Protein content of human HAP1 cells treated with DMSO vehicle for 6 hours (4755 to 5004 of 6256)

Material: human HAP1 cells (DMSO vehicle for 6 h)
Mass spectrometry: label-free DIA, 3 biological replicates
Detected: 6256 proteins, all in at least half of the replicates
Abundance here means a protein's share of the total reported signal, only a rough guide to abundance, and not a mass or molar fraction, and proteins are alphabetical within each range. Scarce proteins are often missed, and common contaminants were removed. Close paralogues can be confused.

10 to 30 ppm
ATP-dependent translocase ABCB1 (ABCB1); Mitochondrial potassium channel ATP-binding subunit (ABCB8); Phosphatidylserine lipase ABHD16A (ABHD16A); Acyl-CoA-binding domain-containing protein 5 (ACBD5); Actin-related protein 5 (ACTR5); Adenosine deaminase (ADA); CD166 antigen (ALCAM); Probable RNA/DNA demethylase ALKBH6 (ALKBH6); Ankyrin-2 (ANK2); Ankyrin repeat domain-containing protein 13A (ANKRD13A); Ankyrin repeat domain-containing protein 50 (ANKRD50); AP-1 complex subunit gamma-like 2 (AP1G2); Aprataxin (APTX); Rho GTPase-activating protein 4 (ARHGAP4); LisH domain-containing protein ARMC9 (ARMC9); ATPase family AAA domain-containing protein 2B (ATAD2B).
Cysteine protease ATG4B (ATG4B); Autophagy protein 5 (ATG5); Serine-protein kinase ATM (ATM); Calcium-transporting ATPase type 2C member 1 (ATP2C1); Beta-1,4-galactosyltransferase 1 (B4GALT1); B-cell receptor-associated protein 29 (BCAP29); BET1 homolog (BET1); BLOC-1-related complex subunit 6 (BORCS6); Complement C3 (C3); Splicing factor Cactin (CACTIN); Guided entry of tail-anchored proteins factor CAMLG (CAMLG); Calmodulin-binding transcription activator 1 (CAMTA1); Chromobox protein homolog 2 (CBX2); Coiled-coil domain-containing protein 117 (CCDC117); Cyclin-C (CCNC); Cyclin-Y (CCNY).
Hsp90 co-chaperone Cdc37-like 1 (CDC37L1); Cyclin-dependent kinase 8 (CDK8); Cyclin-dependent kinase inhibitor 1B (CDKN1B); Centrosomal protein of 78 kDa (CEP78); Centrosomal protein of 97 kDa (CEP97); N-chimaerin (CHN1); H(+)/Cl(-) exchange transporter 3 (CLCN3); Claudin-3 (CLDN3); CCR4-NOT transcription complex subunit 6-like (CNOT6L); Conserved oligomeric Golgi complex subunit 3 (COG3); COMM domain-containing protein 3 (COMMD3); COMM domain-containing protein 9 (COMMD9); Cytochrome c oxidase assembly protein COX19 (COX19); Cellular retinoic acid-binding protein 2 (CRABP2); Death domain-associated protein 6 (DAXX); m7GpppN-mRNA hydrolase (DCP2).
Triacylglycerol hydrolase DDHD2 (DDHD2); Probable ATP-dependent RNA helicase DHX34 (DHX34); Probable ATP-dependent RNA helicase DHX35 (DHX35); Probable ATP-dependent RNA helicase DHX40 (DHX40); Auxilin (DNAJC6); tRNA-dihydrouridine(20) synthase [NAD(P)+]-like (DUS2); Segment polarity protein dishevelled homolog DVL-3 (DVL3/DVL1P1/DVL1); Evolutionarily conserved signaling intermediate in Toll pathway, mitochondrial (ECSIT); Erythroid differentiation-related factor 1 (EDRF1); EEF1A lysine methyltransferase 2 (EEF1AKMT2); Endonuclease/exonuclease/phosphatase family domain-containing protein 1 (EEPD1); Elongator complex protein 5 (ELP5); Endoplasmic reticulum lectin 1 (ERLEC1); FERM, ARHGEF and pleckstrin domain-containing protein 1 (FARP1); Fibrosin-1-like protein (FBRSL1); F-box/LRR-repeat protein 6 (FBXL6).
F-box/WD repeat-containing protein 9 (FBXW9); Adrenodoxin, mitochondrial (FDX1); Fibroblast growth factor receptor 4 (FGFR4); Fidgetin-like protein 1 (FIGNL1); FIGNL1-interacting regulator of recombination and mitosis (FIRRM); Formin-like protein 2 (FMNL2/FMNL3); Fucose-1-phosphate guanylyltransferase (FPGT); GRIP and coiled-coil domain-containing protein 1 (GCC1); Glycosyltransferase 1 domain-containing protein 1 (GLT1D1); GDP-mannose 4,6 dehydratase (GMDS); Glucocorticoid modulatory element-binding protein 2 (GMEB2); Guanine nucleotide-binding protein G(z) subunit alpha (GNAZ); GPN-loop GTPase 2 (GPN2); G protein-coupled receptor kinase 6 (GRK6/GRK5); Glucoside xylosyltransferase 1 (GXYLT1); Glycogenin-2 (GYG2).
Huntingtin-interacting protein 1-related protein (HIP1R); Protein HIRA (HIRA); Homer protein homolog 2 (HOMER2); INO80 complex subunit C (INO80C); Ras GTPase-activating-like protein IQGAP3 (IQGAP3); Iron-sulfur cluster assembly 1 homolog, mitochondrial (ISCA1); Histone acetyltransferase KAT8 (KAT8); Kelch repeat and BTB domain-containing protein 11 (KBTBD11); BTB/POZ domain-containing protein KCTD15 (KCTD15); Lysine-specific histone demethylase 2 (KDM1B); Kinesin-like protein KIF1C (KIF1C); Outer kinetochore KNL1 complex subunit KNL1 (KNL1); Low-density lipoprotein receptor (LDLR); Leukocyte receptor cluster member 8 (LENG8); Galectin-3 (LGALS3); Leucine-rich repeat-containing protein 14 (LRRC14).
Leucine-rich repeat-containing protein 20 (LRRC20); Mitogen-activated protein kinase kinase kinase 2 (MAP3K2); Mitogen-activated protein kinase kinase kinase 7 (MAP3K7); Mitogen-activated protein kinase 8 (MAPK8); Acyl-coenzyme A thioesterase MBLAC2 (MBLAC2); MTOR-associated protein MEAK7 (MEAK7); Mediator of RNA polymerase II transcription subunit 12 (MED12); Mediator of RNA polymerase II transcription subunit 27 (MED27); Methyltransferase-like 26 (METTL26); Protein-L-histidine N-pros-methyltransferase (METTL9); Mitofusin-1 (MFN1); Calcium uptake protein 1, mitochondrial (MICU1); Mesoderm induction early response protein 1 (MIER1); Mis18-binding protein 1 (MIS18BP1); Target of rapamycin complex subunit LST8 (MLST8); Protein MMS22-like (MMS22L).
ATPase MORC2 (MORC2); M-phase-specific PLK1-interacting protein (MPLKIP); N-alpha-acetyltransferase 16, NatA auxiliary subunit (NAA16); Alpha-N-acetylglucosaminidase (NAGLU); NCK-interacting protein with SH3 domain (NCKIPSD); NADH dehydrogenase [ubiquinone] 1 beta subcomplex subunit 1 (NDUFB1); Nuclear factor of activated T-cells, cytoplasmic 3 (NFATC3); GATOR1 complex protein NPRL3 (NPRL3); Ribosyldihydronicotinamide dehydrogenase [quinone] (NQO2); Histone-lysine N-methyltransferase NSD3 (NSD3); 7-methylguanosine phosphate-specific 5'-nucleotidase (NT5C3B); Acyl-coenzyme A diphosphatase NUDT19 (NUDT19); Mitochondrial coenzyme A diphosphatase NUDT8 (NUDT8); 2-oxoglutarate and iron-dependent oxygenase domain-containing protein 3 (OGFOD3); Protein Mis18-beta (OIP5); Inactive ubiquitin thioesterase OTULINL (OTULINL).
Phosphofurin acidic cluster sorting protein 1 (PACS1); Paralemmin-1 (PALM); PAN2-PAN3 deadenylation complex catalytic subunit PAN2 (PAN2); Prenylcysteine oxidase 1-like (PCYOX1L); 3-phosphoinositide-dependent protein kinase 1 (PDPK1); Astrocytic phosphoprotein PEA-15 (PEA15); Peroxisomal membrane protein PEX13 (PEX13); Peroxisomal biogenesis factor 3 (PEX3); Peroxisomal ATPase PEX6 (PEX6); Phosphatase and actin regulator 4 (PHACTR4); Phosphatidylinositol 4-kinase type 2-beta (PI4K2B); E3 SUMO-protein ligase PIAS3 (PIAS3/PIAS2); Phosphatidylinositol 4,5-bisphosphate 3-kinase catalytic subunit beta isoform (PIK3CB); Mitochondrial cardiolipin hydrolase (PLD6); Puratrophin-1 (PLEKHG4); Polyisoprenoid diphosphate/phosphate phosphohydrolase PLPP6 (PLPP6).
DNA polymerase epsilon subunit 2 (POLE2); Protein O-mannose kinase (POMK); Proteasome maturation protein (POMP); Protein phosphatase 1F (PPM1F); Serine/threonine-protein phosphatase 2A 56 kDa regulatory subunit alpha isoform (PPP2R5A); Serine/threonine-protein phosphatase 2B catalytic subunit beta isoform (PPP3CB); cAMP-dependent protein kinase type II-beta regulatory subunit (PRKAR2B); Serine/threonine-protein kinase D2 (PRKD2/PRKD3); Proline and serine-rich protein 2 (PROSER2); Tyrosine-protein phosphatase non-receptor type 12 (PTPN12); Receptor-type tyrosine-protein phosphatase S (PTPRS); Securin-2 (PTTG2/PTTG1); PX domain-containing protein kinase-like protein (PXK); Ras-related protein Rab-24 (RAB24); Ras-related protein Rab-2B (RAB2B); Rab GTPase-activating protein 1 (RABGAP1).
Ras-related protein Ral-B (RALB); Ral GTPase-activating protein subunit alpha-1 (RALGAPA1); Rap guanine nucleotide exchange factor 6 (RAPGEF6); Ras association domain-containing protein 4 (RASSF4/RASSF2); Retinol dehydrogenase 10 (RDH10); Serine/threonine-protein kinase RIO3 (RIOK3); RecQ-mediated genome instability protein 1 (RMI1); RNA-binding region-containing protein 3 (RNPC3); Putative RNA polymerase II subunit B1 CTD phosphatase RPAP2 (RPAP2); Ras-related protein R-Ras (RRAS); Lysine-specific demethylase RSBN1L (RSBN1L); Thialysine N-epsilon-acetyltransferase (SAT2); DNA-binding protein SATB1 (SATB1/SATB2); Serine dehydratase-like (SDSL); Selenoprotein F (SELENOF); Selenoprotein N (SELENON).
Sentrin-specific protease 2 (SENP2); Serpin B9 (SERPINB9); Histone-lysine N-methyltransferase SETMAR (SETMAR); Vesicle transport protein SFT2C (SFT2D3); Solute carrier family 12 member 6 (SLC12A6/SLC12A4/SLC12A5); Neutral amino acid transporter A (SLC1A4); Solute carrier family 25 member 16 (SLC25A16); Mitochondrial thiamine pyrophosphate carrier (SLC25A19); Proton-coupled zinc antiporter SLC30A9, mitochondrial (SLC30A9); Nucleotide sugar transporter SLC35B4 (SLC35B4); Large neutral amino acids transporter small subunit 4 (SLC43A2); Sodium-dependent neutral amino acid transporter B(0)AT2 (SLC6A15); Mothers against decapentaplegic homolog 3 (SMAD3); Nonsense-mediated mRNA decay factor SMG9 (SMG9); SNARE-associated protein Snapin (SNAPIN); Vacuolar-sorting protein SNF8 (SNF8).
Smad nuclear-interacting protein 1 (SNIP1); Spermatogenesis-associated serine-rich protein 2 (SPATS2); Msx2-interacting protein (SPEN); Protein spire homolog 1 (SPIRE1); Helicase SRCAP (SRCAP); SLIT-ROBO Rho GTPase-activating protein 2 (SRGAP2/SRGAP1); Cohesin subunit SA-1 (STAG1); STARD3 N-terminal-like protein (STARD3NL); STEAP1 protein (STEAP1); Serine/threonine-protein kinase 11-interacting protein (STK11IP); Serine/threonine-protein kinase 25 (STK25); Serine/threonine-protein kinase 3 (STK3); Syntaxin-3 (STX3); Sulfite oxidase, mitochondrial (SUOX); TAF6-like RNA polymerase II p300/CBP-associated factor-associated factor 65 kDa subunit 6L (TAF6L); Protein TANC1 (TANC1).
Tax1-binding protein 1 (TAX1BP1); TBC1 domain family member 13 (TBC1D13); TBC1 domain family member 7 (TBC1D7); TATA-box-binding protein (TBP/TBPL2); Tudor domain-containing protein 3 (TDRD3); Tubulin epsilon and delta complex protein 1 (TEDC1); Telomeric repeat-binding factor 2 (TERF2); Transcription factor CP2-like protein 1 (TFCP2L1); Transforming growth factor beta-1 proprotein (TGFB1); Tight junction-associated protein 1 (TJAP1); Serine/threonine-protein kinase tousled-like 1 (TLK1); Protein TMED8 (TMED8); BOS complex subunit TMEM147 (TMEM147); Transmembrane protein 161B (TMEM161B); Transmembrane protein 164 (TMEM164); Transmembrane protein 237 (TMEM237).
Membralin (TMEM259); Tumor necrosis factor receptor superfamily member 10B (TNFRSF10B); TRAF-type zinc finger domain-containing protein 1 (TRAFD1); Trafficking protein particle complex subunit 12 (TRAPPC12); Thyroid receptor-interacting protein 11 (TRIP11); tRNA dimethylallyltransferase (TRIT1); Tetratricopeptide repeat protein 33 (TTC33); Tetratricopeptide repeat protein 39C (TTC39C); Transcription termination factor 1 (TTF1); tRNA wybutosine-synthesizing protein 5 (TYW5); NEDD8-conjugating enzyme UBE2F (UBE2F); Uridine phosphorylase 1 (UPP1); Valine--tRNA ligase, mitochondrial (VARS2); Vacuolar ATPase assembly protein VMA22 (VMA22); Vacuolar protein sorting-associated protein 8 homolog (VPS8); Visinin-like protein 1 (VSNL1).
WD repeat-containing protein 89 (WDR89); WD repeat-containing protein WRAP73 (WRAP73); Bifunctional 3'-5' exonuclease/ATP-dependent helicase WRN (WRN); Zinc finger C3H1 domain-containing protein (ZFC3H1); Zinc finger X-chromosomal protein (ZFX/ZFY); Zinc finger MIZ domain-containing protein 1 (ZMIZ1); Zinc finger protein 148 (ZNF148); Zinc finger protein 227 (ZNF227/ZNF736/ZNF45/…); Zinc finger protein 768 (ZNF768); Protein zyg-11 homolog B (ZYG11B).